## Mus musculus Dennd1a (DENN domain-containing protein 1A)

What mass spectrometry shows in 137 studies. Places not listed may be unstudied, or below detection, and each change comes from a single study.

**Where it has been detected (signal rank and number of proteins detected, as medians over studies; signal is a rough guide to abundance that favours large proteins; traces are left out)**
  glomeruli | no. 1200 of 9700 (1 study)
  mast cells | no. 1300 of 6600 (1 study)
  dorsal root ganglion macrophages | no. 1000 of 1900 (1 study)
  olfactory bulb | no. 2100 of 4800 (2 studies, 420 to 3700)
  glomerulus | no. 2500 of 6100 (3 studies, 2500 to 4800)
  kidney tubules | no. 2600 of 6100 (2 studies, 2400 to 2800)
  visceral adipose tissue | no. 3200 of 8700 (1 study)
  subcutaneous adipose tissue | no. 3300 of 8700 (1 study)
  oocytes | no. 2500 of 4800 (2 studies, 2400 to 2500)
  thalamus | no. 3500 of 8800 (1 study)
  lung | no. 3400 of 8000 (4 studies, 2700 to 5600)
  midbrain | no. 2700 of 5100 (1 study)
  mini-oocytes | no. 3000 of 6000 (1 study)
  podocytes | no. 3500 of 7400 (1 study)
  bone marrow | no. 3600 of 7600 (2 studies, 3000 to 4200)
  gonadal adipose tissue | no. 3400 of 6400 (1 study)
  cortical neurons | no. 3800 of 7700 (2 studies, 3300 to 4200)
  dentate gyrus | no. 2900 of 4700 (1 study)
  primary neurons | no. 4100 of 9200 (1 study)
  striatum | no. 3700 of 7200 (4 studies, 2600 to 4400)
  testis | no. 4000 of 8400 (3 studies, 2400 to 5000)
  B cells | no. 3800 of 7500 (1 study)
  kidney | no. 3400 of 6000 (9 studies, middle half 3000 to 4000)
  brain | no. 3600 of 6600 (17 studies, middle half 3000 to 4000)
  spleen | no. 3900 of 7600 (4 studies, 2600 to 6200)
  full-grown oocytes | no. 2900 of 4200 (1 study)
  spinal cord macrophages | no. 4100 of 8400 (1 study)
  hippocampus | no. 3700 of 6600 (11 studies, middle half 3000 to 4000)
  prefrontal cortex | no. 3500 of 5700 (2 studies, 3400 to 3500)
  retina | no. 3600 of 6100 (3 studies, 2900 to 4000)
  bone marrow-derived macrophages | no. 3700 of 6300 (5 studies, 2000 to 3800)
  large intestine | no. 4000 of 7300 (1 study)
  stomach | no. 3900 of 7100 (1 study)
  thoracic aorta | no. 4200 of 7900 (1 study)
  ovary | no. 4200 of 7900 (1 study)
  fibroblasts | no. 4200 of 7900 (1 study)
  CD8+ T cells | no. 4100 of 7400 (2 studies, 4100 to 4200)
  liver | no. 3900 of 6600 (17 studies, middle half 3300 to 4800)
  cerebral cortex | no. 4000 of 6800 (7 studies, 2900 to 4400)
  Th2 cells | no. 4200 of 7200 (1 study)
  microglia | no. 4300 of 7400 (1 study)
  brown adipose tissue | no. 4400 of 7900 (1 study)
  CD4+ T cells | no. 4300 of 7500 (2 studies, 4200 to 4400)
  liver sinusoidal endothelial cells | no. 4000 of 6500 (1 study)
  embryonic fibroblasts | no. 4600 of 8400 (2 studies, 4000 to 5200)
  hippocampal neurons | no. 4300 of 7300 (2 studies, 3800 to 4800)
  hypothalamus | no. 4100 of 6600 (2 studies, 3400 to 4800)
  kidney glomerulus | no. 4700 of 8800 (1 study)
  subcutaneous white adipose tissue | no. 4000 of 6100 (3 studies, 3000 to 5200)
  heart | no. 3800 of 5700 (2 studies, 3300 to 4400)
  splenic red pulp macrophages | no. 4100 of 6400 (1 study)
  round spermatids | no. 4300 of 7000 (1 study)
  preosteoclasts | no. 3900 of 5600 (1 study)
  IMG microglial cells | no. 4600 of 7700 (2 studies)
  Th17 cells | no. 4100 of 6000 (1 study)
  T cells | no. 4300 of 6500 (2 studies, 3700 to 4900)
  pancreatic islets | no. 5000 of 8500 (2 studies)
  gonadal white adipocytes | no. 4700 of 7600 (1 study)
  lymph node T cells | no. 4600 of 7000 (1 study)
  spinal cord | no. 4700 of 6900 (1 study)
  forebrain | no. 4900 of 7600 (1 study)
  spermatocytes | no. 4800 of 7000 (1 study)
  BV-2 cells | no. 5200 of 8100 (1 study)
  sciatic nerve | no. 5000 of 7200 (2 studies)
  thymus | no. 5400 of 8000 (1 study)

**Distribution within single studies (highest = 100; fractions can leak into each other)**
  liver 100, kidney 87, brain 32
  kidney 100, brain 62, liver 60, lung 56, down to large intestine 30

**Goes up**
  TLR9 ligand added vs none, in wild-type B cells stimulated with anti-IgM and anti-CD40 — splenic CD23+ B cells from mice, purified and stimulated in vitro — 1.6x (n=4)
  TLR9 ligand added vs none, in Rock1 knockout B cells stimulated with anti-IgM and anti-CD40 — splenic CD23+ B cells from mice, purified and stimulated in vitro — 1.6x (n=4)
  LPS (10 ng/ml, 24 h) vs untreated — bone marrow-derived macrophages differentiated in vitro with M-CSF from C57BL/6J mice — 1.5x (n=4)
  NPLC0393 vs no NPLC0393, both with CCl4 — liver of male C57BL/6 mice — 1.3x (n=3)
  Neisseria OMVs (50 µg/mL, 24 h) vs PBS — mouse macrophages in culture — 1.6x (n=3)
  IFN-γ activation vs resting — phagosomes isolated from RAW264.7 mouse macrophages — 2.1x (n=3)
  zygotene vs leptotene spermatocytes — sorted male germ cells from mouse testis — 1.9x (n=3)

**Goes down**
  activated vs naive — primary B cells from mouse lymph nodes — 2.2x (n=3)
  anti-IgM + anti-CD40 (40 h) vs naive — B cells purified from lymph nodes of adult C57BL/6 mice — 3.1x (n=3)
  CD3/CD28 activation for 48 h vs non-stimulated, empty vector — primary CD4+ T cells from mice transduced with an empty vector — 1.5x (n=4)
  CD3/CD28 stimulation for 48 h vs not stimulated, Foxk1 knockout — CD8+ T cells from wild-type mice — 1.6x (n=4)
  CCl4 vs olive oil control — liver of male C57BL/6 mice — 1.4x (n=3)
  Ndufs4 knockout vs non-targeting control — allograft tumors of mouse melanoma cells grown in C57BL/6 mice — 1.5x (n=4)

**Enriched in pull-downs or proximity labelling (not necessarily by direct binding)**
  AP-2 alpha immunoprecipitation vs control IgG immunoprecipitation — anti-AP-2 alpha and control IgG immunoprecipitates from cerebellum of 8-week-old wild-type mice — quantified only in AP-2 alpha IP (n=4)

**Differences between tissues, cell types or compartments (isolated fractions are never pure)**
  MoVes vs large EVs — extracellular vesicles from mouse 4T1 breast cancer cells — 3.5x lower (n=3)
  cerebellum vs frontal cortex — Mus musculus — 1.8x lower (n=8)
  kidney vs brain — Mus musculus — 2.7x higher (n=2)
  liver vs brain — Mus musculus — 3.2x higher (n=2)
  nucleus vs cytosol — mouse neural stem cells — 1.8x higher (n=4)

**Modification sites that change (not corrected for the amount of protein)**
  S473 phosphorylation (Q8K382): HBSS starvation (1 h) vs fed DMEM, in ULK1-re-expressing cells — ULK1/ULK2 double knockout mouse embryonic fibroblasts — 1.7x higher (n=5)
  S520 phosphorylation (Q8K382): Ybx1 shRNA knockdown vs non-targeting shRNA — mouse Ba/F3 pro-B cells expressing JAK2 V617F — 1.5x higher (n=4)
  S520 phosphorylation (Q8K382): 4OHT induction of cRAF-ErT2 (2 h) vs non-induced, both with DMSO — Erk1-knockout, Erk2-null mouse embryonic stem cells expressing analogue-sensitive Erk2 Q103A and inducible cRAF-ErT2 — 1.6x higher (n=3)
  S536 phosphorylation (Q8K382): 4OHT induction of cRAF-ErT2 (2 h) vs non-induced, both with DMSO — Erk1-knockout, Erk2-null mouse embryonic stem cells expressing analogue-sensitive Erk2 Q103A and inducible cRAF-ErT2 — 1.4x higher (n=3)
  S536 phosphorylation (Q8K382): pilocarpine-induced status epilepticus vs mock treatment, both 24 h after, diazepam given to both — hippocampus of adult male C57BL/6N mice — 2.4x higher (n=4)
  S538 phosphorylation (Q8K382): insulin (100 nM, 10 min) vs no insulin, in control cells — mouse 3T3-L1 adipocytes differentiated in culture — quantified only in control insulin (n=6)
  S538 phosphorylation (Q8K382): insulin (100 nM, 10 min) vs no insulin, in MPQ-treated cells — mouse 3T3-L1 adipocytes differentiated in culture — quantified only in MPQ insulin (n=4)
  S538 phosphorylation (Q8K382): antimycin A vs untreated, both insulin-stimulated — mouse 3T3-L1 adipocytes differentiated in culture — 4.2x lower (n=4)
  S538 phosphorylation (Q8K382): pilocarpine-induced status epilepticus vs mock treatment, both 4 h after, diazepam given to both — hippocampus of adult male C57BL/6N mice — 1.7x higher (n=4)
  S592 phosphorylation (Q8K382): TNF vs untreated, both insulin-stimulated — mouse 3T3-L1 adipocytes differentiated in culture — 2.5x lower (n=4)
  S592 phosphorylation (Q8K382): EPO vs untreated, wild-type JAK2 — mouse Ba/F3 pro-B cells expressing JAK2 — 2.2x higher (n=4)
  S592 phosphorylation (Q8K382): Ybx1 shRNA knockdown vs non-targeting shRNA — mouse Ba/F3 pro-B cells expressing JAK2 V617F — quantified only in shNT control (n=4)
  S592 phosphorylation (Q8K382): TrkC D240A;D242A knock-in vs wild type — cortex of 4-6 week-old mice — 1.5x lower (n=4)
  T519 phosphorylation (Q8K382): chronic insulin vs untreated, both insulin-stimulated — mouse 3T3-L1 adipocytes differentiated in culture — 6.1x lower (n=4)